== Staphylococcus aureus Maebl (SAUSA300_1684) ==

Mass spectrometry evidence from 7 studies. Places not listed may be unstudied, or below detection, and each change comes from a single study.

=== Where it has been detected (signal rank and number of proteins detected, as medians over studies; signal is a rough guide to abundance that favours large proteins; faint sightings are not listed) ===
• cultured cells  #270 of 1400 (7 studies, 25 to 410)

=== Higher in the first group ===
• 16 h vs 3 h of growth [cells of Staphylococcus aureus USA300 LAC grown in TSB]: 1.8x (n=4)
• 16 h vs 3 h of growth [secreted proteins from Staphylococcus aureus USA300 LAC cultures grown in TSB]: 4.6x (n=4)
• growth on bovine serum vs growth on BHI [Staphylococcus aureus JE2 (MRSA) cultures grown on agar]: 1.5x (n=5)

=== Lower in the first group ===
• 6 µM L15 (5 h) vs DMSO [Staphylococcus aureus USA300 Lac (JE2) cells]: 3x (n=4)
• growth in milk vs growth on bovine serum [Staphylococcus aureus JE2 (MRSA) cultures grown on agar]: 1.7x (n=5)